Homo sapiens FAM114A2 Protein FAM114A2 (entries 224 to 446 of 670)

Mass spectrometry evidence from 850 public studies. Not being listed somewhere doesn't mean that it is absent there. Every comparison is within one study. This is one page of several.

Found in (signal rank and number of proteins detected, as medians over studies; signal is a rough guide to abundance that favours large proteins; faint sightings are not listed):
  colon submucosa/wall — rank 1700 of 3000 (1 study)
  HUVEC — rank 2500 of 6500 (5 studies, 1600 to 3700)
  blood neutrophils — rank 1900 of 4000 (5 studies, 1600 to 2100)
  head and neck squamous cell carcinoma tumor — rank 3000 of 9200 (1 study)
  A549-ACE2 cells (Homo sapiens with Severe acute respiratory syndrome-related coronavirus) — rank 2100 of 4800 (1 study)
  THP-1 cells — rank 2400 of 6100 (10 studies, middle half 2200 to 2900)
  thymus — rank 1700 of 3100 (1 study)
  A549 cells (Homo sapiens with Influenza A virus) — rank 2900 of 8600 (3 studies, 2200 to 3800)
  MDA-MB-231-LM2 cells — rank 2300 of 5600 (1 study)
  cartilage chondrocytes — rank 1700 of 3100 (1 study)
  BJ-5ta cells — rank 2500 of 6400 (1 study)
  iPSC-derived myoblasts — rank 2400 of 5700 (1 study)
  prefrontal cortex — rank 2900 of 8500 (1 study)
  cerebral organoids — rank 2600 of 6800 (5 studies, 1800 to 2800)
  LNCaP cells — rank 2500 of 6400 (4 studies, 1700 to 2800)
  NCI-H1975 cells — rank 2800 of 7900 (1 study)
  parietal cortex — rank 1900 of 3700 (1 study)
  exocrine pancreas — rank 2400 of 5800 (2 studies, 2300 to 2600)
  kidney — rank 2300 of 5400 (2 studies, 1900 to 2800)
  HCC1937 cells — rank 2000 of 4100 (1 study)
  pancreatic islets — rank 2300 of 5200 (2 studies, 1700 to 2900)
  neural stem cells — rank 2900 of 8400 (2 studies, 2300 to 3500)
  SK-N-BE(2) cells — rank 2600 of 6600 (2 studies, 2200 to 2900)
  retinal pigment epithelium — rank 2700 of 7100 (1 study)
  pancreatic neuroendocrine neoplasm — rank 2700 of 7000 (1 study)
  SaOS-2 cells — rank 2700 of 7000 (1 study)
  THP-1 cells (Homo sapiens with Semliki Forest virus) — rank 2300 of 4900 (1 study)
  cancer cell lines — rank 2700 of 6900 (2 studies, 2500 to 2900)
  KARPAS-45 cells — rank 1900 of 3400 (1 study)
  A673 cells — rank 2600 of 6300 (1 study)
  colorectal cancer organoids — rank 2600 of 6300 (2 studies, 2300 to 2900)
  lung microvascular endothelial cells — rank 2200 of 4600 (1 study)
  skeletal muscle — rank 1900 of 3400 (4 studies, 1300 to 3100)
  kidney cortex — rank 2200 of 4600 (2 studies, 2000 to 2400)
  HMC3 cells — rank 2900 of 8100 (2 studies, 2600 to 3300)
  SH-SY5Y cells — rank 2800 of 7500 (12 studies, middle half 2000 to 3200)
  NCI-H1650 cells — rank 1900 of 3300 (1 study)
  Flp-In T-REx 293 cells — rank 3000 of 8300 (1 study)
  MDA-MB-468 cells — rank 2700 of 6700 (3 studies, 2400 to 3200)
  circulating osteoprogenitor cells — rank 1800 of 2900 (1 study)
  monocyte-derived macrophages — rank 2500 of 5700 (4 studies, 2000 to 2600)
  monocytes — rank 1900 of 3400 (2 studies, 1900 to 2000)
  MCF7-TR cells — rank 1800 of 3100 (1 study)
  microglia — rank 2800 of 7200 (1 study)
  U251 cells — rank 2700 of 6600 (2 studies, 2500 to 2900)
  cervical squamous cell carcinoma cells — rank 2600 of 6300 (1 study)
  CD3+ T cells — rank 1800 of 3100 (1 study)
  HEK293 cells — rank 2800 of 7000 (34 studies, middle half 2200 to 3200)
  AML cells — rank 2500 of 5800 (4 studies, 1300 to 3700)
  induced regulatory T cells — rank 2000 of 3500 (1 study)
  ovarian clear cell carcinoma cells — rank 2600 of 6100 (1 study)
  UT-7 cells — rank 2600 of 5900 (1 study)
  Caco-2 cells — rank 2800 of 6800 (3 studies, 2700 to 3400)
  MEG-01 cells — rank 2900 of 7300 (2 studies, 2000 to 3800)
  HMy2.C1R cells — rank 3000 of 7700 (1 study)
  CD8+ T cell clones — rank 1800 of 2800 (1 study)
  Ewing sarcoma xenograft tumors (Homo sapiens with Mus musculus) — rank 2500 of 5600 (1 study)
  22Rv1 cells — rank 2600 of 6000 (5 studies, 2000 to 3200)
  myoblasts — rank 2000 of 3400 (1 study)
  SET-2 cells — rank 2600 of 5900 (1 study)
  EA.hy926 cells — rank 3000 of 7900 (2 studies)
  liver sinusoidal endothelial cells — rank 2800 of 6800 (1 study)
  SW1990 cells — rank 2900 of 7000 (1 study)
  SUM159PT cells — rank 2700 of 6000 (4 studies, 1100 to 3800)
  embryonic stem cells — rank 3100 of 8100 (4 studies, 2200 to 3800)
  esophagus — rank 2400 of 4700 (2 studies, 2200 to 2500)
  BE(2)-C cells — rank 3000 of 7400 (1 study)
  JeKo-1 cells — rank 2600 of 5500 (1 study)
  451Lu cells — rank 2200 of 4000 (1 study)
  granulosa cells — rank 2300 of 4600 (3 studies, 1900 to 2700)
  HCCLM3 cells — rank 2600 of 5800 (1 study)
  RPE1 cells — rank 2500 of 5100 (2 studies, 2300 to 2600)
  VCaP cells — rank 2700 of 6300 (2 studies, 2700 to 2800)
  dental pulp stem cells — rank 2300 of 4400 (1 study)
  KBM-7 cells — rank 3000 of 7500 (1 study)
  bronchial epithelial cells — rank 2600 of 5500 (1 study)
  UPMM2 cells — rank 1900 of 3000 (1 study)
  DAOY cells — rank 2700 of 5900 (2 studies, 1900 to 3400)
  OECM-1 cells — rank 2800 of 6700 (1 study)
  prostate cancer cells — rank 3400 of 9600 (1 study)
  cortical organoids — rank 2200 of 4100 (2 studies, 1600 to 2800)
  adrenal gland — rank 2900 of 6900 (2 studies, 2700 to 3100)
  NCI-H2030 cells — rank 2600 of 5600 (2 studies, 2000 to 3300)
  myoblasts (Homo sapiens with Zika virus) — rank 2000 of 3300 (1 study)
  bronchial epithelial cells (Homo sapiens with Severe acute respiratory syndrome-related coronavirus) — rank 2600 of 5400 (1 study)
  adipose-derived stem cells — rank 1900 of 3100 (1 study)
  ACH-3P cells — rank 1800 of 2600 (1 study)
  NB1 cells — rank 3200 of 8300 (2 studies, 2400 to 4000)
  HFF-1 cells — rank 3000 of 7200 (2 studies)
  iPSC-derived endothelial cells — rank 2900 of 6700 (1 study)
  glioblastoma stem cells — rank 2100 of 3400 (1 study)
  umbilical vein endothelial cells — rank 2600 of 5400 (5 studies, 1300 to 3000)
  cholangiocytes — rank 3100 of 7500 (1 study)
  neurons — rank 2700 of 5800 (1 study)
  low-density neutrophils — rank 2000 of 3200 (1 study)
  iPSC-derived microglia — rank 2900 of 6700 (2 studies, 2100 to 3700)
  patient-derived tumoroids — rank 2900 of 6600 (1 study)
  myotubes — rank 2500 of 4800 (1 study)
  T cells — rank 2600 of 5100 (3 studies, 2200 to 2600)
  medulloblastoma — rank 3100 of 7700 (2 studies, 2900 to 3400)
  telencephalic organoids — rank 2800 of 5900 (1 study)
  cancer-associated fibroblasts — rank 2900 of 6700 (2 studies, 2100 to 3700)
  subcutaneous adipose tissue — rank 2500 of 4800 (2 studies, 1600 to 3300)
  SEM cells — rank 3200 of 8100 (1 study)
  HL-60 cells — rank 2700 of 5700 (3 studies, 1800 to 3700)
  A549 cells — rank 3000 of 6900 (21 studies, middle half 2400 to 3500)
  dermal fibroblasts — rank 2700 of 5800 (6 studies, 2000 to 3300)
  PEER cells — rank 2100 of 3400 (1 study)
  HAP1 cells — rank 3100 of 7100 (9 studies, middle half 2600 to 3900)
  HT-1080 cells — rank 2600 of 5000 (5 studies, 1300 to 3500)
  pelvis bone marrow — rank 2700 of 5500 (1 study)
  lung — rank 2800 of 5800 (5 studies, 2100 to 3600)
  Kasumi-1 cells — rank 2400 of 4500 (3 studies, 1900 to 2500)
  mammary epithelial and breast cancer cell lines — rank 2400 of 4300 (1 study)
  differentiated neurons — rank 2100 of 3200 (1 study)
  MDA-MB-231 cells — rank 2800 of 5800 (20 studies, middle half 2400 to 3100)
  white matter — rank 3000 of 6900 (1 study)
  HCT116 cells — rank 2900 of 6300 (21 studies, middle half 2100 to 3400)
  HPB-ALL cells — rank 2100 of 3200 (1 study)
  peripheral blood leukemia cells — rank 2800 of 5600 (3 studies, 2400 to 3400)
  CD8+ CAR-T cells — rank 2900 of 6400 (1 study)
  myocardium — rank 2800 of 6000 (1 study)
  TEX cells — rank 3000 of 6800 (1 study)
  HPNE cells — rank 2600 of 4900 (1 study)
  RD cells — rank 3200 of 7700 (2 studies, 3100 to 3400)
  bladder cancer cell lines — rank 2600 of 4900 (1 study)
  pancreatic cancer cells — rank 3100 of 7000 (2 studies, 2200 to 4000)
  MCF-7 cells — rank 3000 of 6700 (16 studies, middle half 2400 to 3500)
  OCI cells — rank 2000 of 2900 (1 study)
  bronchial epithelial cells (Homo sapiens with Severe acute respiratory syndrome coronavirus 2) — rank 2700 of 5400 (1 study)
  cultured cancer cells — rank 3400 of 8300 (1 study)
  H441 cells — rank 3300 of 7700 (2 studies, 3000 to 3600)
  OE33 cells — rank 2200 of 3700 (1 study)
  medulloblastoma tumor — rank 3400 of 8300 (1 study)
  hippocampus — rank 2600 of 4700 (2 studies, 2000 to 3100)
  fibroblasts — rank 3100 of 7000 (4 studies, 1300 to 3800)
  HPAF-II cells — rank 2600 of 4900 (1 study)
  293T cells — rank 3300 of 7600 (1 study)
  HEK293T cells (Homo sapiens with Severe acute respiratory syndrome coronavirus 2) — rank 2700 of 5200 (1 study)
  SKOV3-IP1 cells — rank 3000 of 6300 (1 study)
  U1 cells (Homo sapiens with Human immunodeficiency virus 1) — rank 3000 of 6400 (1 study)
  CD4+CCR6+ T cells — rank 2700 of 5000 (1 study)
  ovarian tumor — rank 3200 of 7300 (3 studies, 3100 to 4500)
  aortic smooth muscle cells — rank 2700 of 5300 (1 study)
  liver endothelial cells — rank 3500 of 8400 (1 study)
  KGN cells — rank 2400 of 4100 (3 studies, 2300 to 2700)
  OVCAR-3 cells — rank 3500 of 8700 (2 studies, 3400 to 3600)
  keratinocytes — rank 2500 of 4200 (4 studies, 1800 to 3200)
  pancreatic stellate cells — rank 2500 of 4200 (1 study)
  iPSC-derived cardioids — rank 2600 of 4600 (1 study)
  A1847 cells — rank 2500 of 4400 (1 study)
  skull bone marrow — rank 2500 of 4300 (1 study)
  MDA-MB-415 cells — rank 2400 of 4000 (1 study)
  UPMD2 cells — rank 2100 of 3200 (1 study)
  Calu-3 cells (Homo sapiens with Severe acute respiratory syndrome coronavirus 2) — rank 3300 of 7400 (3 studies, 2400 to 3400)
  H460 cells — rank 3100 of 6500 (1 study)
  aortic endothelial cells — rank 3000 of 6100 (2 studies, 2200 to 3800)
  neuroepithelial stem cells — rank 2200 of 3200 (1 study)
  liver — rank 2800 of 5400 (10 studies, middle half 2500 to 3100)
  mature monocyte-derived dendritic cells (Homo sapiens with human herpesvirus 1) — rank 2400 of 3800 (1 study)
  HUVEC-CS cells — rank 3000 of 5900 (1 study)
  293T cells (Homo sapiens with Severe acute respiratory syndrome coronavirus 2) — rank 3300 of 7600 (1 study)
  A375 cells — rank 3000 of 6000 (12 studies, middle half 2500 to 3100)
  Ramos cells — rank 2900 of 5500 (4 studies, 1300 to 3200)
  MOLT-16 cells — rank 2200 of 3400 (1 study)
  OKF6/TERT1 cells — rank 2500 of 4100 (1 study)
  KM12SM cells — rank 3200 of 6700 (1 study)
  diffuse intrinsic pontine glioma cells — rank 2200 of 3300 (1 study)
  Hs 578T cells — rank 2900 of 5600 (2 studies, 2400 to 3500)
  LGG275 astrocytoma cells — rank 2800 of 5300 (1 study)
  regulatory T cells — rank 2200 of 3100 (1 study)
  frontal cortex — rank 2400 of 3900 (2 studies, 2000 to 2800)
  femoral artery — rank 2400 of 3600 (1 study)
  BeWo b30 cells — rank 2500 of 4000 (1 study)
  meibomian gland carcinoma cells — rank 2400 of 3800 (1 study)
  THP-1 macrophages — rank 2900 of 5500 (6 studies, 2100 to 3200)
  Capan-2 cells — rank 2700 of 4900 (1 study)
  BT-20 cells — rank 2500 of 4000 (1 study)
  HEK293A cells — rank 2600 of 4400 (1 study)
  HT-29 cells — rank 3600 of 8300 (4 studies, 320 to 5800)
  liver spheroids — rank 3000 of 5900 (1 study)
  iPSC-derived macrophages — rank 3300 of 7200 (2 studies, 2000 to 4600)
  colon goblet cells — rank 3200 of 6800 (1 study)
  skin fibroblasts — rank 2600 of 4500 (6 studies, 1200 to 3100)
  pancreatic duct-like organoids — rank 2800 of 5200 (2 studies, 2700 to 2900)
  KG-1a cells — rank 3000 of 6000 (1 study)
  macrophages — rank 2400 of 3600 (2 studies, 2000 to 2700)
  WaGa cells (Homo sapiens with Merkel cell polyomavirus) — rank 2600 of 4200 (1 study)
  PC-3 cells — rank 3300 of 6900 (7 studies, 2500 to 3400)
  Calu-3 cells — rank 3400 of 7400 (2 studies, 3100 to 3700)
  AC16 cells — rank 3200 of 6500 (2 studies, 2900 to 3500)
  heart — rank 2600 of 4400 (1 study)
  cardiac endothelial cells — rank 3700 of 8400 (1 study)
  cerebral cortex — rank 3100 of 6200 (2 studies, 2700 to 3600)
  induced hepatocytes — rank 3100 of 5900 (1 study)
  stem cell-derived cardiomyocyte aggregates — rank 2500 of 4000 (1 study)
  MUTZ-3 cells — rank 2600 of 4200 (1 study)
  Huh7 xenograft tumor (Homo sapiens with Mus musculus) — rank 2700 of 4400 (1 study)
  paraganglioma — rank 2400 of 3500 (1 study)
  SW1463 cells — rank 3700 of 8600 (1 study)
  HPAC cells — rank 3100 of 6100 (1 study)
  blood outgrowth endothelial cells — rank 3700 of 8300 (1 study)
  OV81.2 cells — rank 3400 of 7200 (1 study)
  T-REx-293 cells — rank 3800 of 8900 (1 study)
  brain endothelial cells — rank 3700 of 8500 (1 study)
  monocyte-derived mature dendritic cells — rank 2500 of 3900 (1 study)
  vertebra bone marrow — rank 3000 of 5400 (1 study)
  DLD-1 cells — rank 3600 of 7800 (4 studies, 2600 to 3700)
  AC16 cells (Homo sapiens with Severe acute respiratory syndrome coronavirus 2) — rank 2700 of 4400 (1 study)
  vertebra — rank 3100 of 5700 (1 study)
  organotypic epidermis — rank 3300 of 6700 (1 study)
  SK-N-BE(2) cells (Homo sapiens with Human alphaherpesvirus 3) — rank 3000 of 5600 (1 study)
  MNT-1 cells — rank 3100 of 5800 (2 studies, 2200 to 3900)
  interventricular septum — rank 3000 of 5400 (1 study)
  astrocytes — rank 2800 of 4800 (2 studies, 2400 to 3200)
  limbal epithelial stem cells — rank 2600 of 4100 (1 study)
  DKFZ-BT40 cells — rank 3100 of 5600 (1 study)
  jejunal enterocytes — rank 3200 of 6200 (1 study)
  colon organoids — rank 3500 of 7500 (1 study)
  Ishikawa cells — rank 3400 of 6800 (1 study)
  monocyte-derived mature dendritic cells (Homo sapiens with Human alphaherpesvirus 1) — rank 2600 of 3900 (1 study)
  SK-N-BE(2)-C cells — rank 2800 of 4700 (1 study)
  H4 cells — rank 2900 of 5100 (1 study)